**Proteins in extracellular vesicles isolated by size-exclusion chromatography from healthy human blood plasma [1-310 of 620]**

Extracellular vesicles were purified from the blood plasma of people without HIV or leishmaniasis by size-exclusion chromatography on small Sepharose CL-2B columns. These samples served as healthy controls in a study of circulating vesicles in visceral leishmaniasis with HIV co-infection. Size-exclusion chromatography separates vesicles from most soluble plasma protein, but abundant plasma proteins and lipoprotein particles of similar size still co-elute.

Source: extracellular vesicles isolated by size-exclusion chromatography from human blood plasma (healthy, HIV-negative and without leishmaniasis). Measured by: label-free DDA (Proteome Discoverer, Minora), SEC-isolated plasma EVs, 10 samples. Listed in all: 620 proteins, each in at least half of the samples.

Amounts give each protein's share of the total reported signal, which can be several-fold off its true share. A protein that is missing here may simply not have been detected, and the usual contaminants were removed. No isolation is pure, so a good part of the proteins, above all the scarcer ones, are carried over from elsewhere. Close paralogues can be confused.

Rank	Gene	Name	Share (%)	Found in
1	ALB	Albumin	22	10/10
2	IGHM	Immunoglobulin heavy constant mu	13	10/10
3	FGA	Fibrinogen alpha chain	8.7	10/10
4	FGG	Fibrinogen gamma chain	7.9	10/10
5	A2M	Alpha-2-macroglobulin	5.6	10/10
6	FGB	Fibrinogen beta chain	5.5	10/10
7	APOB	Apolipoprotein B-100	4.3	10/10
8	HP	Haptoglobin	4.1	10/10
9	IGKC	Immunoglobulin kappa constant	3.1	10/10
10	IGHG1	Immunoglobulin heavy constant gamma 1	2.8	10/10
11	APOE	Apolipoprotein E	2.2	10/10
12	C4BPA	C4b-binding protein alpha chain	1.1	10/10
13	TF	Serotransferrin	1.1	10/10
14	IGHA1	Immunoglobulin heavy constant alpha 1	0.95	10/10
15	IGHG2	Immunoglobulin heavy constant gamma 2	0.75	10/10
16	APOA1	Apolipoprotein A-I	0.63	10/10
17	IGLL5	Immunoglobulin lambda-like polypeptide 5	0.62	10/10
18	HBB	Hemoglobin subunit beta	0.61	10/10
19	C3	Complement C3	0.59	10/10
20	FLNA	Filamin-A	0.58	10/10
21	ACTB	Actin, cytoplasmic 1	0.56	10/10
22	FN1	Fibronectin	0.53	10/10
23	SPTA1	Spectrin alpha chain, erythrocytic 1	0.39	10/10
24	FCN3	Ficolin-3	0.38	10/10
25	SLC4A1	Band 3 anion transport protein	0.35	10/10
26	CD5L	CD5 antigen-like	0.31	10/10
27	VWF	von Willebrand factor	0.28	10/10
28	PROS1	Vitamin K-dependent protein S	0.25	10/10
29	APOL1	Apolipoprotein L1	0.24	10/10
30	TLN1	Talin-1	0.23	10/10
31	HBA1	Hemoglobin subunit alpha	0.22	10/10
32	SERPING1	Plasma protease C1 inhibitor	0.19	10/10
33	SPTB	Spectrin beta chain, erythrocytic	0.18	10/10
34	IGLC2	Immunoglobulin lambda constant 2	0.17	10/10
35	C4A	Complement C4-A	0.17	10/10
36	IGHG3	Immunoglobulin heavy constant gamma 3	0.16	10/10
37	CFH	Complement factor H	0.15	10/10
38	IGKV3-20	Immunoglobulin kappa variable 3-20	0.14	10/10
39	PRDX2	Peroxiredoxin-2	0.14	10/10
40	CAT	Catalase	0.14	10/10
41	IGHV3-23	Immunoglobulin heavy variable 3-23	0.13	10/10
42	LPA	Apolipoprotein(a)	0.12	10/10
43	HPX	Hemopexin	0.11	10/10
44	THBS1	Thrombospondin-1	0.11	10/10
45	C1QC	Complement C1q subcomponent subunit C	0.11	10/10
46	GSN	Gelsolin	0.1	10/10
47	ITGB3	Integrin beta-3	0.1	10/10
48	VCL	Vinculin	0.1	10/10
49	CLU	Clusterin	0.098	10/10
50	IGKV3-11	Immunoglobulin kappa variable 3-11	0.096	10/10
51	IGHV3-15	Immunoglobulin heavy variable 3-15	0.094	10/10
52	ITIH2	Inter-alpha-trypsin inhibitor heavy chain H2	0.092	10/10
53	C1QB	Complement C1q subcomponent subunit B	0.088	10/10
54	IGHV4-4	Immunoglobulin heavy variable 4-4	0.087	10/10
55	APOC3	Apolipoprotein C-III	0.086	10/10
56	GC	Vitamin D-binding protein	0.083	10/10
57	IGKV2-30	Immunoglobulin kappa variable 2-30	0.083	10/10
58	SERPINA1	Alpha-1-antitrypsin	0.082	10/10
59	IGHV1-2	Immunoglobulin heavy variable 1-2	0.081	10/10
60	IGKV1D-39	Immunoglobulin kappa variable 1D-39	0.08	10/10
61	CP	Ceruloplasmin	0.08	10/10
62	IGHV3-72	Immunoglobulin heavy variable 3-72	0.077	10/10
63	MYH9	Myosin-9	0.077	10/10
64	ACTN1	Alpha-actinin-1	0.077	10/10
65	ANK1	Ankyrin-1	0.075	10/10
66	IGKV3-7	Probable non-functional immunoglobulin kappa variable 3-7	0.073	10/10
67	APOC4	Apolipoprotein C-IV	0.07	10/10
68	TPM4	Tropomyosin alpha-4 chain	0.067	10/10
69	JCHAIN	Immunoglobulin J chain	0.067	10/10
70	IGKV4-1	Immunoglobulin kappa variable 4-1	0.065	10/10
71	CFL1	Cofilin-1	0.062	10/10
72	APOH	Beta-2-glycoprotein 1	0.062	10/10
73	APOA2	Apolipoprotein A-II	0.056	10/10
74	IGKV1D-13	Immunoglobulin kappa variable 1D-13	0.055	10/10
75	C4BPB	C4b-binding protein beta chain	0.055	10/10
76	FCGBP	IgGFc-binding protein	0.053	10/10
77	APOA4	Apolipoprotein A-IV	0.052	10/10
78	C1R	Complement C1r subcomponent	0.052	10/10
79	IGHV4-34	Immunoglobulin heavy variable 4-34	0.052	10/10
80	ALDOA	Fructose-bisphosphate aldolase A	0.051	10/10
81	ITGA2B	Integrin alpha-IIb	0.051	10/10
82	SAA4	Serum amyloid A-4 protein	0.05	10/10
83	IGHV3-48	Immunoglobulin heavy variable 3-48	0.05	10/10
84	HPR	Haptoglobin-related protein	0.049	10/10
85	IGLV1-44	Immunoglobulin lambda variable 1-44	0.049	10/10
86	PRG4	Proteoglycan 4	0.046	10/10
87	FERMT3	Fermitin family homolog 3	0.044	10/10
88	HSPA8	Heat shock cognate 71 kDa protein	0.043	10/10
89	F13A1	Coagulation factor XIII A chain	0.041	10/10
90	APOC1	Apolipoprotein C-I	0.041	10/10
91	ANXA2P2	Putative annexin A2-like protein	0.041	10/10
92	IGLL1	Immunoglobulin lambda-like polypeptide 1	0.04	10/10
93	IGKV1-27	Immunoglobulin kappa variable 1-27	0.04	10/10
94	CFB	Complement factor B	0.04	10/10
95	SERPINC1	Antithrombin-III	0.038	10/10
96	IGHV3-7	Immunoglobulin heavy variable 3-7	0.038	10/10
97	SERPINA3	Alpha-1-antichymotrypsin	0.037	10/10
98	RAP1B	Ras-related protein Rap-1b	0.037	10/10
99	IGKV3D-15	Immunoglobulin kappa variable 3D-15	0.036	10/10
100	LGALS3BP	Galectin-3-binding protein	0.036	10/10
101	ITIH4	Inter-alpha-trypsin inhibitor heavy chain H4	0.036	10/10
102	IGLV3-21	Immunoglobulin lambda variable 3-21	0.035	10/10
103	ITIH1	Inter-alpha-trypsin inhibitor heavy chain H1	0.035	10/10
104	KNG1	Kininogen-1	0.035	10/10
105	VCP	Transitional endoplasmic reticulum ATPase	0.035	10/10
106	F5	Coagulation factor V	0.034	10/10
107	IGLV3-27	Immunoglobulin lambda variable 3-27	0.034	10/10
108	PPBP	Platelet basic protein	0.033	10/10
109	GAPDH	Glyceraldehyde-3-phosphate dehydrogenase	0.032	10/10
110	IGHV3-74	Immunoglobulin heavy variable 3-74	0.032	10/10
111	PFN1	Profilin-1	0.031	10/10
112	IGLV1-51	Immunoglobulin lambda variable 1-51	0.031	10/10
113	PF4	Platelet factor 4	0.031	10/10
114	YWHAZ	14-3-3 protein zeta/delta	0.03	10/10
115	PKM	Pyruvate kinase PKM	0.03	10/10
116	IGKV1-5	Immunoglobulin kappa variable 1-5	0.029	10/10
117	EPB41	Protein 4.1	0.028	10/10
118	ACTBL2	Beta-actin-like protein 2	0.027	10/10
119	CLTC	Clathrin heavy chain 1	0.026	10/10
120	VTN	Vitronectin	0.026	10/10
121	IGLV3-10	Immunoglobulin lambda variable 3-10	0.025	10/10
122	APCS	Serum amyloid P-component	0.025	10/10
123	SLC2A1	Solute carrier family 2, facilitated glucose transporter member 1	0.025	10/10
124	C1QA	Complement C1q subcomponent subunit A	0.025	10/10
125	PON1	Serum paraoxonase/arylesterase 1	0.024	10/10
126	IGLV7-46	Immunoglobulin lambda variable 7-46	0.024	10/10
127	IGKV2-29	Immunoglobulin kappa variable 2-29	0.022	10/10
128	IQGAP2	Ras GTPase-activating-like protein IQGAP2	0.021	10/10
129	PLG	Plasminogen	0.021	10/10
130	TUBB1	Tubulin beta-1 chain	0.021	10/10
131	APOC2	Apolipoprotein C-II	0.021	10/10
132	ENO1	Alpha-enolase	0.021	10/10
133	APOD	Apolipoprotein D	0.02	10/10
134	CAP1	Adenylyl cyclase-associated protein 1	0.02	10/10
135	IGLV8-61	Immunoglobulin lambda variable 8-61	0.019	10/10
136	PLEK	Pleckstrin	0.019	10/10
137	MSN	Moesin	0.018	10/10
138	STOM	Stomatin	0.018	10/10
139	EPB42	Protein 4.2	0.018	10/10
140	IGHV6-1	Immunoglobulin heavy variable 6-1	0.017	10/10
141	IGKV2-28	Immunoglobulin kappa variable 2-28	0.017	10/10
142	C1S	Complement C1s subcomponent	0.017	10/10
143	AMBP	Protein AMBP	0.017	10/10
144	RSU1	Ras suppressor protein 1	0.016	10/10
145	HLA-A	HLA class I histocompatibility antigen, A alpha chain	0.016	10/10
146	IGHG4	Immunoglobulin heavy constant gamma 4	0.016	10/10
147	IGLV1-47	Immunoglobulin lambda variable 1-47	0.016	10/10
148	LDHB	L-lactate dehydrogenase B chain	0.015	10/10
149	IGHV3-9	Immunoglobulin heavy variable 3-9	0.015	10/10
150	C5	Complement C5	0.015	10/10
151	AGR3	Anterior gradient protein 3	0.014	9/10
152	PDIA3	Protein disulfide-isomerase A3	0.014	10/10
153	CAVIN2	Caveolae-associated protein 2	0.013	10/10
154	ST13	Hsc70-interacting protein	0.013	10/10
155	CA1	Carbonic anhydrase 1	0.013	10/10
156	IGKV2D-24	Probable non-functional immunoglobulin kappa variable 2D-24	0.013	10/10
157	TUBA1B	Tubulin alpha-1B chain	0.013	10/10
158	DMTN	Dematin	0.013	10/10
159	CAMP	Cathelicidin antimicrobial peptide	0.012	10/10
160	F2	Prothrombin	0.012	10/10
161	MMRN1	Multimerin-1	0.012	10/10
162	ZYX	Zyxin	0.012	10/10
163	MYL12B	Myosin regulatory light chain 12B	0.012	10/10
164	PARVB	Beta-parvin	0.012	10/10
165	IGHV5-51	Immunoglobulin heavy variable 5-51	0.011	10/10
166	ACTA1	Actin, alpha skeletal muscle	0.011	10/10
167	YWHAH	14-3-3 protein eta	0.011	10/10
168	IGHV2-70D	Immunoglobulin heavy variable 2-70D	0.01	10/10
169	FCN2	Ficolin-2	0.01	10/10
170	HSP90AA1	Heat shock protein HSP 90-alpha	0.01	10/10
171	IGHA2	Immunoglobulin heavy constant alpha 2	0.01	10/10
172	HSPA5	Endoplasmic reticulum chaperone BiP	0.01	10/10
173	ADD2	Beta-adducin	0.01	10/10
174	TPI1	Triosephosphate isomerase	0.0099	10/10
175	PCYOX1	Prenylcysteine oxidase 1	0.0099	10/10
176	IGLV1-40	Immunoglobulin lambda variable 1-40	0.0099	10/10
177	IGLV2-11	Immunoglobulin lambda variable 2-11	0.0099	10/10
178	STXBP5	Syntaxin-binding protein 5	0.0098	9/10
179	PPIA	Peptidyl-prolyl cis-trans isomerase A	0.0096	10/10
180	ITGB1	Integrin beta-1	0.0095	10/10
181	IGLV10-54	Immunoglobulin lambda variable 10-54	0.0095	9/10
182	IGLV3-19	Immunoglobulin lambda variable 3-19	0.0093	10/10
183	SERPIND1	Heparin cofactor 2	0.0092	10/10
184	F11R	Junctional adhesion molecule A	0.0092	10/10
185	WDR1	WD repeat-containing protein 1	0.0091	10/10
186	SSC5D	Soluble scavenger receptor cysteine-rich domain-containing protein SSC5D	0.009	10/10
187	IGKV1-12	Immunoglobulin kappa variable 1-12	0.0088	10/10
188	PIGR	Polymeric immunoglobulin receptor	0.0087	10/10
189	A1BG	Alpha-1B-glycoprotein	0.0086	10/10
190	PGLYRP2	N-acetylmuramoyl-L-alanine amidase	0.0086	10/10
191	IGHV4-28	Immunoglobulin heavy variable 4-28	0.0085	10/10
192	ILK	Scaffold protein ILK	0.0084	10/10
193	RAB1A	Ras-related protein Rab-1A	0.0082	10/10
194	TUBB	Tubulin beta chain	0.0081	10/10
195	CD9	CD9 antigen	0.0081	10/10
196	IGHV3-30	Immunoglobulin heavy variable 3-30	0.008	10/10
197	VASP	Vasodilator-stimulated phosphoprotein	0.008	10/10
198	GP1BA	Platelet glycoprotein Ib alpha chain	0.0078	10/10
199	IGKV1-17	Immunoglobulin kappa variable 1-17	0.0078	10/10
200	IGHV3-49	Immunoglobulin heavy variable 3-49	0.0076	10/10
201	FLNC	Filamin-C	0.0076	10/10
202	YWHAB	14-3-3 protein beta/alpha	0.0074	10/10
203	IGLV6-57	Immunoglobulin lambda variable 6-57	0.0074	10/10
204	GNB1	Guanine nucleotide-binding protein G(I)/G(S)/G(T) subunit beta-1	0.0074	10/10
205	TPM1	Tropomyosin alpha-1 chain	0.0073	10/10
206	TNC	Tenascin	0.0073	10/10
207	IGHV2-5	Immunoglobulin heavy variable 2-5	0.0073	10/10
208	ITGA6	Integrin alpha-6	0.0071	10/10
209	CAPZB	F-actin-capping protein subunit beta	0.0071	10/10
210	LIMS1	LIM and senescent cell antigen-like-containing domain protein 1	0.007	10/10
211	HRG	Histidine-rich glycoprotein	0.0069	10/10
212	MBL2	Mannose-binding protein C	0.0068	10/10
213	AFM	Afamin	0.0067	10/10
214	CTTN	Src substrate cortactin	0.0066	10/10
215	CALR	Calreticulin	0.0065	10/10
216	HSP90B1	Endoplasmin	0.0063	10/10
217	C4B	Complement C4-B	0.0063	10/10
218	C9	Complement component C9	0.0062	10/10
219	CORO1A	Coronin-1A	0.0059	10/10
220	CALD1	Caldesmon	0.0058	10/10
221	YWHAG	14-3-3 protein gamma	0.0058	10/10
222	GNAI2	Guanine nucleotide-binding protein G(i) subunit alpha-2	0.0058	10/10
223	PSMA1	Proteasome subunit alpha type-1	0.0057	10/10
224	IGLV2-8	Immunoglobulin lambda variable 2-8	0.0056	10/10
225	KRT20	Keratin, type I cytoskeletal 20	0.0056	10/10
226	ORM1	Alpha-1-acid glycoprotein 1	0.0056	10/10
227	DDX46	Probable ATP-dependent RNA helicase DDX46	0.0054	10/10
228	F13B	Coagulation factor XIII B chain	0.0053	10/10
229	LCP1	Plastin-2	0.0053	10/10
230	IGLV2-18	Immunoglobulin lambda variable 2-18	0.0052	10/10
231	HBD	Hemoglobin subunit delta	0.005	10/10
232	BIN2	Bridging integrator 2	0.005	10/10
233	KLKB1	Plasma kallikrein	0.0049	10/10
234	RAC2	Ras-related C3 botulinum toxin substrate 2	0.0049	10/10
235	SERPINF2	Alpha-2-antiplasmin	0.0049	10/10
236	ALAD	Delta-aminolevulinic acid dehydratase	0.0048	10/10
237	MPP1	55 kDa erythrocyte membrane protein	0.0046	10/10
238	ADD1	Alpha-adducin	0.0046	10/10
239	ACTR3	Actin-related protein 3	0.0046	10/10
240	IGHV3-20	Immunoglobulin heavy variable 3-20	0.0046	10/10
241	CAPZA1	F-actin-capping protein subunit alpha-1	0.0046	10/10
242	IGLV9-49	Immunoglobulin lambda variable 9-49	0.0046	10/10
243	TPM2	Tropomyosin beta chain	0.0045	10/10
244	LTBP1	Latent-transforming growth factor beta-binding protein 1	0.0045	10/10
245	PGK1	Phosphoglycerate kinase 1	0.0045	10/10
246	ACTN4	Alpha-actinin-4	0.0045	10/10
247	CDC42	Cell division control protein 42 homolog	0.0045	10/10
248	SRC	Proto-oncogene tyrosine-protein kinase Src	0.0045	10/10
249	IGLV5-45	Immunoglobulin lambda variable 5-45	0.0043	10/10
250	IGHV1-69	Immunoglobulin heavy variable 1-69	0.0043	10/10
251	HLA-B	HLA class I histocompatibility antigen, B alpha chain	0.0042	10/10
252	EHD3	EH domain-containing protein 3	0.0042	10/10
253	ACTR2	Actin-related protein 2	0.0041	10/10
254	UBA52	Ubiquitin-ribosomal protein eL40 fusion protein	0.0041	10/10
255	LDHA	L-lactate dehydrogenase A chain	0.0041	10/10
256	CFP	Properdin	0.0041	10/10
257	GSTO1	Glutathione S-transferase omega-1	0.004	10/10
258	IGLV2-14	Immunoglobulin lambda variable 2-14	0.0038	10/10
259	TPM3	Tropomyosin alpha-3 chain	0.0038	10/10
260	KPNB1	Importin subunit beta-1	0.0038	10/10
261	ITIH3	Inter-alpha-trypsin inhibitor heavy chain H3	0.0038	10/10
262	PDLIM1	PDZ and LIM domain protein 1	0.0038	10/10
263	IGHV3-53	Immunoglobulin heavy variable 3-53	0.0038	10/10
264	PSMA7	Proteasome subunit alpha type-7	0.0037	10/10
265	ARHGDIB	Rho GDP-dissociation inhibitor 2	0.0037	10/10
266	RHOA	Transforming protein RhoA	0.0036	10/10
267	IGKV1D-16	Immunoglobulin kappa variable 1D-16	0.0036	10/10
268	GP1BB	Platelet glycoprotein Ib beta chain	0.0036	10/10
269	PECAM1	Platelet endothelial cell adhesion molecule	0.0036	10/10
270	LBP	Lipopolysaccharide-binding protein	0.0034	10/10
271	ALDH1A1	Aldehyde dehydrogenase 1A1	0.0033	10/10
272	TTR	Transthyretin	0.0033	10/10
273	IGHV3-11	Immunoglobulin heavy variable 3-11	0.0031	10/10
274	CA2	Carbonic anhydrase 2	0.0031	10/10
275	PNP	Purine nucleoside phosphorylase	0.003	10/10
276	TUBA4A	Tubulin alpha-4A chain	0.003	10/10
277	CANX	Calnexin	0.003	10/10
278	ORM2	Alpha-1-acid glycoprotein 2	0.003	10/10
279	CFI	Complement factor I	0.0029	10/10
280	IGLV3-9	Immunoglobulin lambda variable 3-9	0.0029	10/10
281	HSPA1B	Heat shock 70 kDa protein 1B	0.0029	10/10
282	STXBP2	Syntaxin-binding protein 2	0.0028	10/10
283	GPI	Glucose-6-phosphate isomerase	0.0028	10/10
284	APEH	Acylamino-acid-releasing enzyme	0.0028	10/10
285	RAB27B	Ras-related protein Rab-27B	0.0027	10/10
286	IGKV1D-33	Immunoglobulin kappa variable 1D-33	0.0027	10/10
287	CD36	Platelet glycoprotein 4	0.0026	10/10
288	IGHV7-4-1	Immunoglobulin heavy variable 7-4-1	0.0026	10/10
289	ADIPOQ	Adiponectin	0.0025	10/10
290	SERPINF1	Pigment epithelium-derived factor	0.0025	10/10
291	PRDX1	Peroxiredoxin-1	0.0025	10/10
292	CORO1C	Coronin-1C	0.0024	10/10
293	CORO1B	Coronin-1B	0.0024	10/10
294	SELENOP	Selenoprotein P	0.0023	10/10
295	A2ML1	Alpha-2-macroglobulin-like protein 1	0.0023	9/10
296	CPN1	Carboxypeptidase N catalytic chain	0.0022	10/10
297	COTL1	Coactosin-like protein	0.0021	10/10
298	RAB5C	Ras-related protein Rab-5C	0.0021	10/10
299	AHSG	Alpha-2-HS-glycoprotein	0.0021	10/10
300	CPN2	Carboxypeptidase N subunit 2	0.0021	10/10
301	HSPD1	60 kDa heat shock protein, mitochondrial	0.0021	9/10
302	TAGLN2	Transgelin-2	0.0021	10/10
303	ATP2A3	Sarcoplasmic/endoplasmic reticulum calcium ATPase 3	0.0021	10/10
304	GDI1	Rab GDP dissociation inhibitor alpha	0.0021	10/10
305	IGHV3-73	Immunoglobulin heavy variable 3-73	0.0021	10/10
306	ATP5F1B	ATP synthase F(1) complex subunit beta, mitochondrial	0.002	10/10
307	IGLV4-69	Immunoglobulin lambda variable 4-69	0.002	10/10
308	IGHV5-10-1	Immunoglobulin heavy variable 5-10-1	0.002	10/10
309	IGHD	Immunoglobulin heavy constant delta	0.0019	10/10
310	ARHGDIA	Rho GDP-dissociation inhibitor 1	0.0019	10/10

Values are each protein's share of the summed intensity, not absolute amounts. Albumin, immunoglobulins, fibrinogen chains, alpha-2-macroglobulin and apolipoprotein B lead the list, which is typical of co-isolated plasma proteins and lipoproteins in such preparations rather than vesicle cargo. Erythrocyte proteins (hemoglobin, erythrocytic spectrins, band 3) and platelet-associated proteins (integrin beta-3, talin-1, filamin-A, von Willebrand factor) point to vesicles shed by red cells and platelets. CD5 antigen-like, a protein often found with plasma vesicles, is also present.